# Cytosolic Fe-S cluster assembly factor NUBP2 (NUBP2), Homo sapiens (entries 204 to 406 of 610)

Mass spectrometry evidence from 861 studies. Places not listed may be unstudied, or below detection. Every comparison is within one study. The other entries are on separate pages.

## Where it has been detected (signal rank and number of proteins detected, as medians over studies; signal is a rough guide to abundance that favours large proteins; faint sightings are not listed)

- A549-hACE2 cells (Homo sapiens with Severe acute respiratory syndrome coronavirus 2): no. 2500 of 6700 (1 study)
- glioblastoma cells: no. 2500 of 6800 (4 studies, 1600 to 3500)
- MCF10A cells: no. 2600 of 7300 (4 studies, 2200 to 2900)
- retinal pigment epithelium: no. 2600 of 7100 (1 study)
- PLB-985 cells: no. 2400 of 5900 (1 study)
- CD8+ T cells: no. 1600 of 2600 (1 study)
- placenta barrier model: no. 2600 of 7000 (1 study)
- AC16 cells (Homo sapiens with Severe acute respiratory syndrome coronavirus 2): no. 2000 of 4400 (1 study)
- HMC3 cells: no. 2800 of 8100 (2 studies, 1800 to 3700)
- stem cell-derived cardiomyocyte aggregates: no. 1900 of 4000 (1 study)
- colorectal tumor: no. 2400 of 6100 (3 studies, 2000 to 3600)
- adipocytes: no. 1700 of 3000 (1 study)
- SQ20B cells: no. 1800 of 3200 (1 study)
- H441 cells: no. 2700 of 7700 (2 studies, 2200 to 3300)
- adrenal gland: no. 2300 of 5600 (2 studies, 1700 to 2900)
- monocyte-derived mature dendritic cells (Homo sapiens with Human alphaherpesvirus 1): no. 1900 of 3900 (1 study)
- skeletal muscle fibers: no. 1600 of 2600 (2 studies, 1300 to 1900)
- LN-18 cells: no. 1500 of 2300 (1 study)
- BJ-5ta cells: no. 2500 of 6400 (1 study)
- low-grade serous ovarian carcinoma cell lines: no. 2300 of 5500 (1 study)
- AML blasts: no. 2400 of 5800 (2 studies, 2200 to 2500)
- Huh1 cells: no. 2400 of 5900 (2 studies)
- SW480 cells: no. 2800 of 8200 (4 studies, 1000 to 4000)
- WPMY-1 cells: no. 1700 of 3100 (1 study)
- neural progenitor cells: no. 2500 of 6500 (4 studies, 1400 to 4500)
- HepaRG cells: no. 1600 of 2400 (1 study)
- DU145 cells: no. 2500 of 6200 (2 studies, 2400 to 2600)
- T47D cells: no. 2300 of 5200 (6 studies, 1000 to 3500)
- BT-474 cells: no. 2500 of 6100 (3 studies, 1800 to 3700)
- pancreatic cancer cells: no. 2700 of 7000 (2 studies, 1800 to 3500)
- fibroblasts (Homo sapiens with human cytomegalovirus): no. 2600 of 6600 (1 study)
- SCC61 cells: no. 1800 of 3300 (1 study)
- IGROV1 cells: no. 2300 of 5200 (1 study)
- NCI-H1975 cells: no. 2400 of 5500 (2 studies, 1600 to 3200)
- peripheral blood leukemia cells: no. 2400 of 5600 (3 studies, 2300 to 3500)
- kidney cortex: no. 2500 of 6200 (1 study)
- left ventricle myocardium: no. 1700 of 2700 (1 study)
- germinal vesicle oocytes: no. 2500 of 6000 (1 study)
- KG-1a cells: no. 2500 of 6000 (1 study)
- primary hepatocytes: no. 2400 of 5400 (2 studies, 2200 to 2500)
- left ventricle: no. 2300 of 5000 (3 studies, 1800 to 3000)
- LS180 cells: no. 3400 of 11000 (1 study)
- T cells: no. 2000 of 3700 (3 studies, 1200 to 2400)
- urinary bladder: no. 2200 of 4600 (1 study)
- SK-OV-3 cells: no. 2000 of 3900 (4 studies, 1100 to 2600)
- PEER cells: no. 1900 of 3400 (1 study)
- hepatocytes: no. 2100 of 4300 (6 studies, 1600 to 3500)
- peripheral blood AML blasts: no. 2400 of 5500 (1 study)
- H9 embryonic stem cells: no. 2200 of 4600 (1 study)
- macrophages: no. 2000 of 3900 (1 study)
- thyroid gland: no. 2100 of 4100 (2 studies, 1900 to 2400)
- exocrine pancreas parenchyma: no. 1600 of 2500 (1 study)
- AML cells: no. 2500 of 5700 (3 studies, 1800 to 3300)
- OCI-AML2 cells: no. 2400 of 5200 (2 studies, 2100 to 2700)
- embryonic stem cells: no. 3000 of 8100 (4 studies, 2400 to 4300)
- 2102Ep cells: no. 1900 of 3200 (1 study)
- RERF-LC-KJ cells: no. 1900 of 3300 (1 study)
- Huh7 cells: no. 3000 of 8200 (5 studies, 2600 to 4100)
- KGN cells: no. 2200 of 4200 (2 studies, 2100 to 2300)
- hTERT RPE-1 cells: no. 3000 of 7800 (2 studies, 2700 to 3200)
- left atrium: no. 2400 of 5300 (1 study)
- PSN1 cells: no. 3200 of 8900 (1 study)
- liver metastasis: no. 2800 of 7000 (1 study)
- ALL-SIL cells: no. 1900 of 3300 (1 study)
- cardiac microtissues: no. 1800 of 2800 (1 study)
- SW620 cells: no. 2400 of 5000 (4 studies, 1400 to 3400)
- H226 cells: no. 1900 of 3100 (1 study)
- U251 cells: no. 2800 of 6600 (2 studies, 2400 to 3100)
- hESC-derived organoids: no. 2900 of 7200 (1 study)
- kidney: no. 2200 of 4200 (2 studies, 2100 to 2300)
- WM239A cells: no. 2900 of 7200 (1 study)
- HCT-15 cells: no. 2600 of 5900 (2 studies, 2100 to 3100)
- SKOV3-IP1 cells: no. 2700 of 6300 (1 study)
- RCC4 cells: no. 2700 of 6300 (1 study)
- A549 cells (Homo sapiens with Human adenovirus C serotype 5): no. 2500 of 5600 (1 study)
- 2-cell embryo: no. 2700 of 6100 (1 study)
- HPAC cells: no. 2700 of 6100 (1 study)
- HEK293T cells (Homo sapiens with Severe acute respiratory syndrome coronavirus 2): no. 2500 of 5200 (1 study)
- SNU-387 cells: no. 2700 of 6300 (2 studies, 2500 to 3000)
- Calu-3 cells (Homo sapiens with Severe acute respiratory syndrome coronavirus 2): no. 2900 of 7400 (4 studies, 2300 to 4400)
- HMEC-1 cells: no. 2000 of 3300 (1 study)
- BeWo b30 cells: no. 2200 of 4000 (1 study)
- brain microvascular endothelial cells: no. 2400 of 4900 (5 studies, 2000 to 2700)
- SK-MEL-147 cells: no. 3100 of 8000 (1 study)
- SIG-M5 cells: no. 2600 of 5800 (1 study)
- Panc-1 cells: no. 2800 of 6600 (5 studies, 1400 to 3500)
- keratinocytes: no. 2200 of 4200 (3 studies, 1900 to 2300)
- SET-2 cells: no. 2700 of 5900 (1 study)
- melanoma: no. 3000 of 7300 (3 studies, 2600 to 3500)
- breast: no. 2700 of 5900 (3 studies, 1300 to 3000)
- JHOC-5 cells: no. 2900 of 6900 (2 studies, 2400 to 3400)
- HUVEC-CS cells: no. 2700 of 5900 (1 study)
- CCRF-CEM cells: no. 2100 of 3600 (1 study)
- pluripotent stem cell-derived neurons: no. 2200 of 4100 (1 study)
- HCC1937 cells: no. 2200 of 4100 (1 study)
- kidney tubulointerstitium: no. 2900 of 6800 (1 study)
- prostate cancer organoids: no. 2900 of 7100 (1 study)
- mature monocyte-derived dendritic cells (Homo sapiens with human herpesvirus 2): no. 2200 of 3800 (1 study)
- bone marrow mesenchymal progenitor cells: no. 2100 of 3500 (1 study)
- SK-N-SH cells (Homo sapiens with Severe acute respiratory syndrome coronavirus 2): no. 2400 of 4600 (1 study)
- circulating osteoprogenitor cells: no. 1900 of 2900 (1 study)
- THP-1 macrophages (Homo sapiens with Vaccinia virus): no. 3000 of 7200 (1 study)
- pancreatic duct-like organoids: no. 2500 of 5200 (2 studies, 2000 to 3100)
- HFFF-TERT fibroblasts (Homo sapiens with human cytomegalovirus): no. 2700 of 5800 (1 study)
- mesangial cells: no. 2900 of 6800 (1 study)
- PC-3 cells: no. 2900 of 6600 (8 studies, middle half 2600 to 3500)
- HFF-1 cells: no. 2900 of 6500 (2 studies, 2100 to 3700)
- thymus: no. 2000 of 3100 (1 study)
- THP-1 macrophages: no. 2700 of 5500 (3 studies, 800 to 2800)
- HEL92.1.7 cells: no. 2700 of 5800 (1 study)
- NCI-H1650 cells: no. 2100 of 3300 (1 study)
- liver: no. 2500 of 4900 (15 studies, middle half 2200 to 2800)
- blood neutrophils: no. 2400 of 4300 (4 studies, 1700 to 3300)
- SW1990 cells: no. 3000 of 7000 (1 study)
- dermal fibroblasts: no. 2700 of 5700 (5 studies, 2100 to 3700)
- intestinal organoid monolayers (Homo sapiens with microbial community): no. 2900 of 6300 (1 study)
- KURAMOCHI cells: no. 2600 of 5100 (1 study)
- synovial membrane: no. 3000 of 7000 (1 study)
- induced regulatory T cells: no. 2100 of 3500 (1 study)
- activated CD4+ T cells: no. 2100 of 3400 (1 study)
- bone marrow stromal stem cells: no. 2200 of 3700 (1 study)
- craniopharyngioma: no. 2200 of 3600 (1 study)
- SK-MEL-2 cells: no. 3000 of 6600 (1 study)
- AGS cells: no. 3000 of 6500 (2 studies, 2300 to 3600)
- iPSC-derived midbrain dopaminergic neurons: no. 3000 of 6800 (2 studies, 2300 to 3800)
- NCI-H838 cells: no. 2100 of 3100 (1 study)
- LN-229 cells: no. 2000 of 2900 (1 study)
- skin-derived mast cells: no. 2400 of 4100 (1 study)
- brain: no. 2600 of 5100 (3 studies, 2600 to 3300)
- induced neurons: no. 3200 of 7600 (3 studies, 1900 to 6000)
- adipose-derived stem cells: no. 2100 of 3100 (1 study)
- SH-SY5Y cells: no. 3200 of 7500 (11 studies, middle half 2300 to 3700)
- 1321N1 cells: no. 3900 of 11000 (1 study)
- OE33 cells: no. 2800 of 5500 (1 study)
- breast tumor: no. 2300 of 3900 (4 studies, 920 to 3800)
- pancreatic cancer cell lines: no. 2200 of 3500 (1 study)
- right atrial appendage: no. 2300 of 3900 (1 study)
- Calu-3 cells: no. 3200 of 7400 (2 studies, 2600 to 3900)
- H460 cells: no. 2000 of 3000 (1 study)
- cultured cancer cells: no. 3400 of 8300 (1 study)
- chronic lymphocytic leukemia cells: no. 2300 of 3800 (3 studies, 2000 to 2400)
- cerebellum: no. 2300 of 3600 (2 studies, 2200 to 2300)
- tumor pericytes: no. 2800 of 5600 (1 study)
- Caki-1 cells: no. 2200 of 3400 (1 study)
- MDA-MB-231 cells: no. 2900 of 5900 (17 studies, middle half 2300 to 3700)
- MOLT-4 cells: no. 2800 of 5600 (2 studies, 2400 to 3200)
- monocyte-derived mature dendritic cells: no. 2400 of 3900 (1 study)
- CD4+ T cells: no. 3300 of 7700 (2 studies, 2400 to 4300)
- mature monocyte-derived dendritic cells: no. 2300 of 3800 (1 study)
- NB4 cells: no. 2900 of 6000 (1 study)
- Capan-2 cells: no. 2300 of 3600 (2 studies, 1500 to 3100)
- nasal epithelium ALI culture: no. 2500 of 4300 (1 study)
- T24 cells: no. 2900 of 5700 (3 studies, 1400 to 3200)
- iPSC-derived cardiac cells: no. 3200 of 6800 (1 study)
- stratum corneum: no. 2300 of 3500 (1 study)
- myoblasts: no. 2200 of 3400 (1 study)
- lung: no. 2600 of 4700 (7 studies, 1200 to 4000)
- endothelial cells: no. 2500 of 4300 (1 study)
- pelvis bone marrow: no. 2800 of 5500 (1 study)
- BE(2)-C cells: no. 3300 of 7400 (1 study)
- Caco-2 cells: no. 2800 of 5200 (5 studies, 950 to 4700)
- ACHN cells: no. 2300 of 3400 (1 study)
- SaOS-2 cells: no. 3200 of 7000 (1 study)
- granulosa cells: no. 2800 of 5200 (2 studies, 2300 to 3200)
- nasal epithelium ALI culture (Homo sapiens with Severe acute respiratory syndrome coronavirus 2): no. 2500 of 4300 (1 study)
- GSC456 glioblastoma stem cells: no. 3200 of 7000 (1 study)
- skin: no. 2700 of 5000 (2 studies, 2100 to 3400)
- CD34+ bone marrow cells: no. 2500 of 4100 (1 study)
- imBMEP-A cells: no. 2300 of 3500 (1 study)
- SeAx cells: no. 2300 of 3500 (1 study)
- IMR-90 cells: no. 3400 of 7500 (1 study)
- OE19 cells: no. 2200 of 3200 (1 study)
- paraganglioma: no. 2300 of 3500 (1 study)
- dermal lymphatic endothelial cells: no. 2700 of 4600 (1 study)
- pancreas: no. 3100 of 6300 (2 studies, 2800 to 3400)
- D283 Med cells: no. 3800 of 9600 (1 study)
- LOUCY cells: no. 2400 of 3600 (1 study)
- colon mucosa: no. 2400 of 3700 (2 studies, 2100 to 2700)
- HSB-2 cells: no. 2300 of 3300 (1 study)
- high-grade glioma: no. 2700 of 4600 (1 study)
- A-498 cells: no. 2900 of 5300 (2 studies, 1900 to 3900)
- limbal epithelial stem cells: no. 2500 of 4100 (1 study)
- substantia nigra: no. 2900 of 5200 (1 study)
- blood platelets: no. 2400 of 3700 (2 studies, 2000 to 2700)
- kidney organoids: no. 2300 of 3500 (1 study)
- SK-N-SH cells (Homo sapiens with West Nile virus): no. 2200 of 3200 (1 study)
- 293T cells: no. 2900 of 5400 (2 studies, 2100 to 3700)
- GAMG cells: no. 3300 of 7000 (2 studies, 2700 to 4000)
- low-density neutrophils: no. 2300 of 3200 (1 study)
- glioma stem cells: no. 3700 of 8500 (2 studies, 2300 to 5100)
- iPSC-derived neuronal cells: no. 3500 of 7600 (1 study)
- exocrine pancreas: no. 3000 of 5800 (2 studies, 2200 to 3900)
- tonsil: no. 2400 of 3600 (2 studies, 1500 to 3300)
- foreskin fibroblasts: no. 3800 of 9000 (1 study)
- MIA PaCa-2 cells: no. 3300 of 6800 (5 studies, 430 to 4700)
- BLM cells: no. 3500 of 7700 (1 study)
- NCI-H2030 cells: no. 3000 of 5600 (2 studies, 2300 to 3800)
- Ewing sarcoma cells: no. 3400 of 7300 (1 study)
- iPSC-derived podocytes: no. 2300 of 3400 (1 study)
- A549 cells (Homo sapiens with Influenza A virus): no. 3400 of 7100 (4 studies, 770 to 5600)
- iPSC-derived midbrain progenitor cells: no. 3300 of 6700 (1 study)
- Kasumi-1 cells: no. 2900 of 5200 (2 studies, 2900 to 3000)
- PNT1A cells: no. 3000 of 5300 (1 study)